Bos taurus S100A12, Protein S100-A12

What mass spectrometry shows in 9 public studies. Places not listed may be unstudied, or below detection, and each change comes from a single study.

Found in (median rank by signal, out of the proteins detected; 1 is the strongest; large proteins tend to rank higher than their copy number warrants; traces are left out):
* rumen wall  rank 3 of 560 (1 study)
* milk somatic cells  rank 52 of 1500 (1 study)
* liver  rank 210 of 720 (1 study)
* rumen epithelium  rank 560 of 3000 (1 study)
* milk  rank 230 of 400 (1 study)
* vitreous humor  rank 480 of 1200 (1 study)
* yogurt (microbial community with Bos taurus)  rank 370 of 580 (1 study)
* sperm  rank 940 of 1700 (1 study)
* corpus luteum  rank 1000 of 1700 (1 study)

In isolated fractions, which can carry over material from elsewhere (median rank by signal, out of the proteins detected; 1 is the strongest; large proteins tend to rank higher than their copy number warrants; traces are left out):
* fetal bovine serum, small extracellular vesicles  rank 130 of 800 (1 study)
* uterine fluid, extracellular vesicles  rank 280 of 2100 (1 study)

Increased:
* estrous cycle day >18 vs day 13-17 (regression) — corpus luteum of German Fleckvieh dairy cows — 6.6x (n=8)

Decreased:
* heat inactivation after EV depletion vs no heat inactivation — small extracellular vesicles isolated by ultracentrifugation from foetal bovine serum — 11x (n=3)
* heat inactivation after EV depletion vs heat inactivation before EV depletion — small extracellular vesicles isolated by ultracentrifugation from foetal bovine serum — 7.3x (n=3)